Title: TG 18:0_30:1

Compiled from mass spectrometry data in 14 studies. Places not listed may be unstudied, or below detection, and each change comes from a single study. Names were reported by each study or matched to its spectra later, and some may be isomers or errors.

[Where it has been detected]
blood plasma (Homo sapiens) [4 studies]
blood serum (Bos taurus) [1 study]
blood serum (Homo sapiens) [1 study]
umbilical cord blood plasma (Homo sapiens) [1 study]
MCF-7 cells (Homo sapiens) [1 study]
T-47D cells (Homo sapiens) [1 study]
A549 cells (Homo sapiens) [1 study]
bone marrow-derived macrophages (Mus musculus) [1 study]
blood plasma (Mus musculus) [1 study]
liver (Mus musculus) [1 study]
mPDAC1 cells (Mus musculus) [1 study]
pancreatic tumor cancer cells (Mus musculus) [1 study]
pancreatic cancer cells (Mus musculus) [1 study]
white adipose tissue (Myotis lucifugus) [1 study]

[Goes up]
long-chain triglyceride ketogenic diet vs control diet, in plasma of mice bearing A375 human melanoma xenografts: 11-fold (n=11)
LCT-MCT ketogenic diet vs control diet, in plasma of mice bearing A375 human melanoma xenografts: 9.5-fold (n=10)
long-chain triglyceride ketogenic diet vs control diet, in plasma of mice bearing WM3000 human melanoma xenografts: 22-fold (n=12)
LCT-MCT ketogenic diet vs control diet, in plasma of mice bearing WM3000 human melanoma xenografts: 22-fold (n=12); this study has 3 more such comparisons
TLR7 ligand (48 h) vs untreated, in bone marrow-derived macrophages from male C57BL/6J mice: quantified only in TLR7 (n=4)
TLR9 ligand (48 h) vs untreated, in bone marrow-derived macrophages from male C57BL/6J mice: quantified only in TLR9 (n=4)
TLR2 ligand (48 h) vs no ligand, both preloaded with acetylated LDL, in bone marrow-derived macrophages from male C57BL/6J mice: 1.9-fold (n=4)
TLR3 ligand (48 h) vs no ligand, both preloaded with acetylated LDL, in bone marrow-derived macrophages from male C57BL/6J mice: 6.5-fold (n=4); this study has 3 more such comparisons
TLR2 ligand (24 h) vs untreated, in bone marrow-derived macrophages differentiated in culture from C57BL/6J mice: 1.9-fold (n=4)
TLR4 ligand (24 h) vs untreated, in bone marrow-derived macrophages differentiated in culture from C57BL/6J mice: 1.5-fold (n=4)
TLR7 ligand (24 h) vs untreated, in bone marrow-derived macrophages differentiated in culture from C57BL/6J mice: 1.7-fold (n=4)
TLR9 ligand (24 h) vs untreated, in bone marrow-derived macrophages differentiated in culture from C57BL/6J mice: 2-fold (n=4); this study has 5 more such comparisons
TLR2 ligand (48 h) vs untreated, in bone marrow-derived macrophages from C57BL/6J mice: 4.9-fold (n=4)
TLR3 ligand (48 h) vs untreated, in bone marrow-derived macrophages from C57BL/6J mice: 31-fold (n=4)
TLR4 ligand (48 h) vs untreated, in bone marrow-derived macrophages from C57BL/6J mice: 23-fold (n=4)
TLR7 ligand (48 h) vs untreated, in bone marrow-derived macrophages from C57BL/6J mice: 23-fold (n=4); this study has 2 more such comparisons
chronic 10% CCl4 vs olive oil control, in liver of adult male mice: 1.5-fold (n=6)
giredestrant (2 days) vs DMSO, in human MCF-7 breast cancer cells: 1.5-fold (n=4)
giredestrant (1 nM, 7 days) vs DMSO, in human MCF-7 breast cancer cells: 1.6-fold (n=4)
giredestrant plus palbociclib (7 days) vs DMSO, in human MCF-7 breast cancer cells: 3-fold (n=4)

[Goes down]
giredestrant (1 nM, 7 days) vs DMSO, in human T-47D breast cancer cells: 1.7-fold (n=4)
palbociclib (200 nM, 7 days) vs DMSO, in human T-47D breast cancer cells: 1.7-fold (n=4)
giredestrant plus palbociclib (7 days) vs DMSO, in human T-47D breast cancer cells: 2.4-fold (n=4)